# Proteasome subunit beta type-2 (PSMB2) in Homo sapiens [P49721] (entries 1 to 289 of 1156)

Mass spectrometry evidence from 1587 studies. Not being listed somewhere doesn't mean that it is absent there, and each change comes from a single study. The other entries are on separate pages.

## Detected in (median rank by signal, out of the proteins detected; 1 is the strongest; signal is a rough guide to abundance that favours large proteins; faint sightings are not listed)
• cultured adipocytes; rank 110 of 6000 (1 study)
• hepatic progenitor cells; rank 96 of 3400 (1 study)
• teratoma; rank 120 of 3400 (1 study)
• OV81.2 cells; rank 190 of 7200 (1 study)
• MDA-MB-415 cells; rank 140 of 4000 (1 study)
• EGI-1 cells; rank 230 of 5800 (1 study)
• hepatocyte-like cells; rank 180 of 3300 (1 study)
• hESC-derived organoids; rank 260 of 7200 (1 study)
• HMy2.C1R cells; rank 280 of 7700 (1 study)
• lung adenocarcinoma cells; rank 240 of 5600 (3 studies, 190 to 560)
• telencephalic organoids; rank 260 of 5900 (1 study)
• PSN1 cells; rank 320 of 8900 (1 study)
• double-positive cells; rank 260 of 5800 (1 study)
• primary hepatocytes; rank 250 of 4900 (3 studies, 240 to 500)
• iPSC-derived cardiomyocyte differentiation culture; rank 230 of 4400 (1 study)
• neurons; rank 270 of 5800 (1 study)
• intestinal organoid monolayers (Homo sapiens with microbial community); rank 310 of 6300 (1 study)
• QBI-293 cells; rank 330 of 7000 (1 study)
• SW1463 cells; rank 370 of 8600 (1 study)
• brain endothelial cells; rank 380 of 8500 (1 study)
• Huh-7 Lunet cells; rank 210 of 2700 (1 study)
• lung endothelial cells; rank 380 of 8500 (1 study)
• hematopoietic stem cells; rank 240 of 3500 (1 study)
• A375R cells; rank 320 of 5600 (1 study)
• HCC1937 cells; rank 280 of 4100 (1 study)
• SK-MEL-2 cells; rank 350 of 6600 (1 study)
• colon cancer cells; rank 340 of 6100 (1 study)
• kidney endothelial cells; rank 410 of 8500 (1 study)
• Merkel cell carcinoma xenograft tumor (Homo sapiens with Mus musculus); rank 460 of 11000 (1 study)
• skin dermal-epidermal junction; rank 130 of 920 (1 study)
• SK-MEL-147 cells; rank 400 of 8000 (1 study)
• DU145 cells; rank 360 of 6200 (2 studies, 280 to 430)
• liver endothelial cells; rank 430 of 8400 (1 study)
• BLM cells; rank 410 of 7700 (1 study)
• KM12SM cells; rank 380 of 6700 (1 study)
• imBMEP-A cells; rank 280 of 3500 (1 study)
• seminal plasma; rank 130 of 780 (1 study)
• choroid plexus organoids; rank 380 of 6300 (1 study)
• BEAS-2B cells; rank 340 of 5100 (2 studies, 180 to 500)
• cardiac endothelial cells; rank 440 of 8400 (1 study)
• HEK293 Flp-In cells; rank 450 of 8400 (1 study)
• ChiPS4 cells; rank 310 of 3900 (1 study)
• embryo; rank 170 of 1200 (1 study)
• blood outgrowth endothelial cells; rank 460 of 8300 (1 study)
• KM12C cells; rank 420 of 6800 (1 study)
• skin organoid epidermis; rank 440 of 7100 (1 study)
• LPS141 cells; rank 420 of 6600 (1 study)
• iPSC-derived dopaminergic neurons; rank 490 of 8800 (1 study)
• induced neurons; rank 400 of 5900 (5 studies, 290 to 1800)
• trophectoderm-like cells; rank 490 of 8600 (1 study)
• blood; rank 240 of 2100 (2 studies, 190 to 290)
• jejunal enteroids; rank 440 of 6700 (1 study)
• aortic smooth muscle cells; rank 400 of 5300 (1 study)
• low-grade serous ovarian cancer cells; rank 320 of 3400 (1 study)
• MFM223 and MDA-MB-231 cells; rank 460 of 6900 (1 study)
• SNU-475 cells; rank 180 of 1000 (1 study)
• patient-derived tumoroids; rank 450 of 6600 (1 study)
• maternal-fetal contact region; rank 190 of 1200 (1 study)
• pelvis bone marrow; rank 410 of 5500 (1 study)
• memory T cells; rank 420 of 5500 (1 study)
• HEL cells; rank 420 of 5500 (1 study)
• HEK293T cells (Homo sapiens with Severe acute respiratory syndrome coronavirus 2); rank 420 of 5200 (1 study)
• A431 cells; rank 450 of 6200 (4 studies, 260 to 470)
• skull bone marrow; rank 380 of 4300 (1 study)
• ACH-3P cells; rank 300 of 2600 (1 study)
• OMM2.5 cells; rank 340 of 3400 (1 study)
• DAOY cells; rank 460 of 5900 (2 studies, 300 to 610)
• macrophages; rank 360 of 3600 (2 studies, 190 to 530)
• MKL-1 cells (Homo sapiens with Merkel cell polyomavirus); rank 370 of 3900 (1 study)
• articular chondrocytes; rank 510 of 7200 (1 study)
• MV4-11 cells; rank 480 of 6300 (6 studies, 340 to 880)
• A549 cells (Homo sapiens with Influenza B virus); rank 440 of 5300 (1 study)
• Huh7 xenograft tumor (Homo sapiens with Mus musculus); rank 400 of 4400 (1 study)
• rectal cancer; rank 380 of 4000 (1 study)
• vertebra; rank 470 of 5700 (1 study)
• H460 cells; rank 430 of 4800 (2 studies, 340 to 520)
• HUVEC; rank 480 of 6000 (7 studies, 230 to 1100)
• olfactory neuroepithelial cells; rank 340 of 2900 (1 study)
• epidermis of skin equivalent; rank 380 of 3700 (1 study)
• exocrine pancreas parenchyma; rank 310 of 2500 (1 study)
• OVCAR-3 cells; rank 540 of 7300 (3 studies, 260 to 990)
• OECM-1 cells; rank 510 of 6700 (1 study)
• Flp-In 293 cells; rank 560 of 7700 (1 study)
• naive T cells; rank 470 of 5400 (1 study)
• organotypic epidermis; rank 520 of 6700 (1 study)
• lymphoma cell lines; rank 610 of 9100 (1 study)
• Jurkat cells; rank 510 of 6200 (17 studies, middle half 310 to 880)
• endothelial colony forming cells; rank 590 of 8300 (1 study)
• hTERT RPE-1 cells; rank 540 of 7100 (3 studies, 490 to 1100)
• cholangiocytes; rank 560 of 7500 (1 study)
• IMR-32 cells; rank 360 of 3200 (1 study)
• skull; rank 420 of 4200 (2 studies, 380 to 470)
• peripheral blood mononuclear cells; rank 500 of 5900 (5 studies, 310 to 3800)
• stratum corneum; rank 390 of 3500 (1 study)
• stem cell-derived islets; rank 450 of 4700 (1 study)
• H4 neuroglioma cells; rank 390 of 3500 (1 study)
• Ramos cells; rank 440 of 4500 (5 studies, 390 to 570)
• PNT1A cells; rank 480 of 5300 (1 study)
• Huh1 cells; rank 510 of 5900 (2 studies, 370 to 640)
• RD cells; rank 590 of 7700 (2 studies, 560 to 620)
• pelvis; rank 500 of 5400 (1 study)
• colorectal adenoma; rank 480 of 5200 (2 studies, 360 to 610)
• medulloblastoma tumor; rank 610 of 8300 (1 study)
• CD8+ CAR-T cells; rank 540 of 6400 (1 study)
• mammary xenograft tumor (Homo sapiens with Mus musculus); rank 610 of 8100 (1 study)
• adrenal gland; rank 540 of 6300 (3 studies, 96 to 740)
• AML blasts; rank 520 of 5800 (2 studies, 430 to 600)
• LP-1 cells; rank 620 of 8100 (1 study)
• IMR-90 cells; rank 590 of 7500 (1 study)
• head and neck squamous cell carcinoma tumor; rank 660 of 9200 (1 study)
• HT-1080 cells; rank 490 of 5000 (5 studies, 260 to 2000)
• induced pluripotent stem cells; rank 590 of 7200 (19 studies, middle half 460 to 910)
• LX-2 cells; rank 590 of 7300 (2 studies, 530 to 660)
• sperm; rank 360 of 2600 (9 studies, middle half 170 to 850)
• AC16 cells; rank 570 of 6500 (2 studies, 450 to 690)
• CuFi-5 cells; rank 430 of 3700 (1 study)
• neural stem cells; rank 650 of 8400 (2 studies, 600 to 690)
• Calu-3 cells (Homo sapiens with Severe acute respiratory syndrome coronavirus 2); rank 610 of 7400 (4 studies, 250 to 1600)
• adipose-derived stem cells; rank 390 of 3100 (1 study)
• NCI-H660 cells; rank 700 of 9500 (1 study)
• neural progenitor cells; rank 540 of 5700 (5 studies, 230 to 880)
• mobilized peripheral blood CD34+ cells; rank 660 of 8300 (1 study)
• MelJuSo cells; rank 520 of 5000 (2 studies, 410 to 620)
• NT2 cells; rank 570 of 6100 (2 studies, 220 to 920)
• U1 cells (Homo sapiens with Human immunodeficiency virus 1); rank 590 of 6400 (1 study)
• H1975 cells; rank 400 of 3000 (1 study)
• pancreatic stellate cells; rank 480 of 4200 (1 study)
• EA.hy926 cells; rank 650 of 7900 (2 studies, 540 to 760)
• infected red blood cells (Plasmodium falciparum with Homo sapiens); rank 320 of 1900 (1 study)
• T-REx-293 cells; rank 620 of 7100 (2 studies, 600 to 640)
• iPSC-derived midbrain dopaminergic neurons; rank 610 of 6800 (2 studies, 360 to 860)
• leukemic stem/progenitor cells; rank 660 of 7800 (1 study)
• diffuse intrinsic pontine glioma cells; rank 380 of 2600 (1 study)
• chronic lymphocytic leukemia cells; rank 460 of 3800 (3 studies, 380 to 480)
• HAP1 cells; rank 630 of 7000 (12 studies, middle half 460 to 950)
• pancreatic ductal adenocarcinoma xenograft (Homo sapiens with Mus musculus); rank 400 of 2800 (1 study)
• CD4+ CAR-T cells; rank 540 of 5100 (1 study)
• HT-29 cells; rank 640 of 7100 (6 studies, 430 to 2900)
• SCC-25 cells; rank 430 of 3300 (1 study)
• cultured cancer cells; rank 690 of 8300 (1 study)
• carotid artery; rank 350 of 2200 (1 study)
• pluripotent stem cells; rank 570 of 5600 (1 study)
• medulloblastoma; rank 670 of 7700 (2 studies, 600 to 740)
• B cells; rank 410 of 2900 (3 studies, 330 to 1100)
• brain; rank 580 of 5700 (2 studies, 170 to 1000)
• SK-N-BE(2) cells; rank 620 of 6600 (2 studies, 330 to 920)
• JHOC-5 cells; rank 640 of 6900 (2 studies, 400 to 880)
• HSC-6 cells; rank 440 of 3200 (1 study)
• SCC61 cells; rank 450 of 3300 (1 study)
• JeKo-1 cells; rank 580 of 5500 (1 study)
• SET-2 cells; rank 600 of 5900 (1 study)
• blastocyst; rank 600 of 5800 (1 study)
• vertebra bone marrow; rank 580 of 5400 (1 study)
• DLD-1 cells; rank 510 of 4200 (8 studies, middle half 410 to 600)
• HMEC-1 cells; rank 460 of 3300 (1 study)
• osteoblasts; rank 680 of 7100 (1 study)
• sweat; rank 240 of 920 (2 studies, 240 to 250)
• Burkitt lymphoma tumor; rank 560 of 4900 (1 study)
• semen; rank 280 of 1300 (2 studies, 160 to 410)
• colon goblet cells; rank 660 of 6800 (1 study)
• OPM-2 cells; rank 730 of 8100 (1 study)
• MNT-1 cells; rank 610 of 5800 (2 studies, 500 to 730)
• Ewing sarcoma cells; rank 690 of 7300 (1 study)
• K562 cells; rank 620 of 5900 (23 studies, middle half 400 to 900)
• jejunal mucosa; rank 650 of 6400 (1 study)
• NCI-H2030 cells; rank 610 of 5600 (2 studies, 420 to 800)
• H441 cells; rank 710 of 7600 (3 studies, 660 to 1100)
• HCT-15 cells; rank 630 of 5900 (2 studies, 530 to 720)
• LS1034 cells; rank 730 of 7900 (1 study)
• HPB-ALL cells; rank 470 of 3200 (1 study)
• dentate gyrus; rank 580 of 4900 (1 study)
• SW480 cells; rank 660 of 6500 (9 studies, middle half 480 to 1900)
• A375 cells; rank 620 of 5600 (16 studies, middle half 430 to 750)
• HEK293A cells; rank 550 of 4400 (1 study)
• SD-1 cells; rank 630 of 5700 (1 study)
• WaGa cells (Homo sapiens with Merkel cell polyomavirus); rank 540 of 4200 (1 study)
• OE19 cells; rank 470 of 3200 (1 study)
• skin epidermis; rank 130 of 240 (1 study)
• iPSC-derived myoblasts; rank 630 of 5700 (1 study)
• H1299 cells; rank 710 of 7300 (3 studies, 580 to 830)
• BxPC-3 cells; rank 480 of 3300 (3 studies, 480 to 900)
• tumor pericytes; rank 630 of 5600 (1 study)
• MM6 cells; rank 650 of 5900 (1 study)
• gastric tumor tissue immune cells; rank 340 of 1600 (1 study)
• temporal artery; rank 550 of 4200 (1 study)
• AGS cells; rank 610 of 5300 (3 studies, 360 to 820)
• SNU-387 cells; rank 670 of 6300 (2 studies, 560 to 790)
• CD8+ T cell clones; rank 450 of 2800 (1 study)
• LS180 cells; rank 880 of 11000 (1 study)
• HEK293 cells; rank 630 of 5500 (52 studies, middle half 460 to 940)
• anterior lens capsule; rank 630 of 5500 (1 study)
• MIA PaCa-2 cells; rank 610 of 5100 (13 studies, middle half 470 to 1000)
• pancreatic cancer cell lines; rank 510 of 3500 (1 study)
• BE(2)-C cells; rank 630 of 5400 (2 studies, 510 to 760)
• peripheral blood leukocytes; rank 550 of 4100 (1 study)
• HSB-2 cells; rank 500 of 3300 (1 study)
• NCI-H1650 cells; rank 500 of 3300 (1 study)
• MEG-01 cells; rank 750 of 7300 (2 studies, 400 to 1100)
• umbilical vein endothelial cells; rank 560 of 4100 (6 studies, 370 to 1100)
• PC-3 cells; rank 670 of 5800 (10 studies, middle half 540 to 870)
• HL-60 cells; rank 600 of 4600 (6 studies, 170 to 1400)
• iPSC-derived endothelial cells; rank 720 of 6700 (1 study)
• T cells; rank 540 of 3700 (7 studies, 140 to 1800)
• LUHMES cells; rank 610 of 4700 (2 studies, 290 to 930)
• H1944 cells; rank 460 of 2700 (1 study)
• substantia nigra; rank 620 of 4800 (3 studies, 360 to 860)
• duodenum; rank 320 of 1300 (2 studies, 270 to 380)
• hCMEC/D3 cells; rank 660 of 5500 (2 studies)
• surgical drain fluid; rank 370 of 1700 (1 study)
• Calu-3 cells; rank 770 of 7400 (2 studies, 290 to 1200)
• SaOS-2 cells; rank 650 of 5400 (2 studies, 340 to 970)
• THP-1 cells (Homo sapiens with Semliki Forest virus); rank 630 of 4900 (1 study)
• induced regulatory T cells; rank 530 of 3500 (1 study)
• cardiac organoids; rank 650 of 5200 (2 studies, 420 to 880)
• P12-ICHIKAWA cells; rank 520 of 3300 (1 study)
• PL-21 cells; rank 680 of 5700 (1 study)
• pheochromocytoma cells; rank 540 of 3600 (1 study)
• bone marrow mesenchymal stromal cells; rank 620 of 4800 (2 studies, 560 to 690)
• 2-cell embryo; rank 700 of 6100 (1 study)
• ALL-SIL cells; rank 520 of 3300 (1 study)
• JSQ-3 cells; rank 520 of 3300 (1 study)
• HFF-1 cells; rank 620 of 4700 (4 studies, 280 to 790)
• CD34+ bone marrow cells; rank 580 of 4100 (1 study)
• NT2-D1 cells; rank 630 of 4800 (1 study)
• U-87 MG cells; rank 660 of 5200 (4 studies, 260 to 1100)
• activated CD4+ T cells; rank 540 of 3400 (1 study)
• A2780 cells; rank 710 of 6100 (4 studies, 330 to 1200)
• HBEC3-KT cells; rank 620 of 4600 (1 study)
• myocardium; rank 480 of 2800 (1 study)
• SQ20B cells; rank 520 of 3200 (1 study)
• 143B cells; rank 620 of 4500 (1 study)
• MCF7 and T47D cells; rank 790 of 7400 (1 study)
• intervertebral disc (Homo sapiens with Mycobacterium tuberculosis); rank 340 of 1400 (1 study)
• glioma stem cells; rank 770 of 7000 (3 studies, 740 to 1200)
• LOUCY cells; rank 560 of 3600 (1 study)
• UM-UC-3 cells; rank 590 of 4100 (2 studies, 550 to 640)
• HEK293T cells; rank 670 of 5200 (47 studies, middle half 450 to 970)
• HUVEC-CS cells; rank 710 of 5900 (1 study)
• bile; rank 420 of 2000 (2 studies, 400 to 430)
• occipital artery; rank 600 of 4200 (1 study)
• MCF7 cells; rank 600 of 4200 (36 studies, middle half 440 to 1000)
• cancer-associated fibroblasts; rank 760 of 6700 (2 studies, 520 to 1000)
• coronary artery endothelial cells; rank 580 of 3900 (4 studies, 270 to 810)
• THP-1 cells (Homo sapiens with Mycobacterium marinum); rank 510 of 3100 (1 study)
• A549 cells; rank 730 of 6200 (29 studies, middle half 580 to 1200)
• bone marrow leukemic blasts; rank 430 of 2200 (1 study)
• LS174T cells; rank 640 of 4700 (2 studies, 500 to 790)
• monocytes (Homo sapiens with Zika virus); rank 500 of 2800 (1 study)
• UMRC-2 cells; rank 460 of 2400 (1 study)
• monocyte-derived mature dendritic cells (Homo sapiens with Human alphaherpesvirus 2); rank 580 of 3900 (1 study)
• microglia; rank 800 of 7200 (1 study)
• keratinocytes; rank 600 of 4100 (6 studies, 370 to 1500)
• trigeminal ganglion; rank 450 of 2300 (1 study)
• lens; rank 280 of 880 (2 studies, 230 to 330)
• H9 embryonic stem cells; rank 640 of 4600 (1 study)
• CD4+ T cells; rank 680 of 5200 (4 studies, 490 to 1400)
• gastric tumor tissue; rank 370 of 1500 (1 study)
• liver sinusoidal endothelial cells; rank 790 of 6800 (1 study)
• SUP-T1 cells; rank 500 of 2700 (2 studies, 480 to 510)
• NCI-H1975 cells; rank 710 of 5500 (2 studies, 380 to 1000)
• DKFZ-BT40 cells; rank 720 of 5600 (1 study)
• Mono-Mac-6 cells; rank 740 of 6000 (1 study)
• pluripotent stem cell-derived neurons; rank 620 of 4100 (1 study)
• iPSC-derived midbrain progenitor cells; rank 790 of 6700 (1 study)
• tear fluid; rank 500 of 2700 (6 studies, 400 to 680)
• monocyte-derived macrophages; rank 680 of 5000 (8 studies, middle half 530 to 940)
• circulating osteoprogenitor cells; rank 520 of 2900 (1 study)
• cerebral organoids; rank 710 of 5400 (9 studies, middle half 500 to 1100)
• jejunal enterocytes; rank 760 of 6200 (1 study)
• monocytes; rank 520 of 2900 (4 studies, 340 to 1200)
• placenta; rank 390 of 1600 (3 studies, 380 to 480)
• ovarian tumor; rank 840 of 7300 (3 studies, 760 to 920)
• SK-N-BE(2)-C cells; rank 670 of 4700 (1 study)
• BT40 cells; rank 670 of 4600 (1 study)
• 293T cells (Homo sapiens with Severe acute respiratory syndrome coronavirus 2); rank 850 of 7600 (1 study)
• HepG2 cells; rank 750 of 5800 (21 studies, middle half 430 to 1000)
• epithelial cells; rank 520 of 2900 (1 study)
• H292 cells; rank 400 of 1700 (1 study)
• HEL92.1.7 cells; rank 750 of 5800 (1 study)
• sputum; rank 370 of 1400 (4 studies, 270 to 1200)
• synovial fibroblasts; rank 630 of 4100 (2 studies, 570 to 690)
• melanoma; rank 850 of 7300 (3 studies, 320 to 1100)
• H226 cells; rank 560 of 3100 (1 study)
• SIG-M5 cells; rank 760 of 5800 (1 study)
• SF188 cells; rank 520 of 2800 (1 study)
• naive B cells; rank 570 of 3300 (2 studies, 350 to 800)
• red blood cells; rank 230 of 550 (7 studies, 100 to 340)
• fibroblasts; rank 750 of 5700 (6 studies, 300 to 2900)
• lung tumor; rank 690 of 4700 (5 studies, 590 to 960)